== Polar metabolites in raw yellow peach flesh (Prunus persica) ==

Yellow peaches from grocery stores were prepared as usually eaten, cut into pieces, freeze-dried and ground. Water-soluble compounds in the powder were measured by reversed-phase liquid chromatography–mass spectrometry in positive ion mode.

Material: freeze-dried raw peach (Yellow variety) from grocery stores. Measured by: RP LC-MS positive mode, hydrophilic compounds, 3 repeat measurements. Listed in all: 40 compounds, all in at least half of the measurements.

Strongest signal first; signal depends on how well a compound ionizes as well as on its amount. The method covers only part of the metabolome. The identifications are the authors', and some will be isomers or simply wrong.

metabolite,seen_in
Asparagine,3/3
Glycerophosphocholine,3/3
Serine,3/3
Proline,3/3
Phenylalanine,3/3
Valine,3/3
Phosphate,3/3
Trigonelline,3/3
Threonine,3/3
Aspartic acid,3/3
Hydroxyproline,3/3
Nicotianamine,3/3
Citrulline,3/3
Methylphosphate,3/3
Glutathione,3/3
Procyanidin B1,3/3
Glycerophosphoethanolamine,3/3
"N,N,N-Trimethyl-alanylproline betaine",2/3
beta-Alanine,3/3
Nicotinic acid,3/3
Carboxyethyl-GABA,3/3
N-Acetylputrescine,3/3
Imidazoleacetic acid,3/3
Putrescine,3/3
N-Carbamoylputrescine,3/3
Benzoyl-O-glucose,3/3
Pyridoxine,3/3
4-Guanidinobutanoic acid,3/3
Nicotinamide riboside,3/3
Dimethylethanolamine,3/3
Urocanic acid,3/3
Cytosine,3/3
N-Acetylserine,3/3
Spermidine,3/3
3-Phosphoglyceric acid,2/3
Imidazolelactic acid,3/3
Cysteinylglycine,3/3
Thiamine,3/3
Phosphothreonine,3/3
beta-Guanidinopropionic acid,2/3

Asparagine is far above every other compound. This fits the known role of asparagine as a major free amino acid in stone fruits. Procyanidin B1, a flavan-3-ol dimer common in Prunus fruits, is also detected.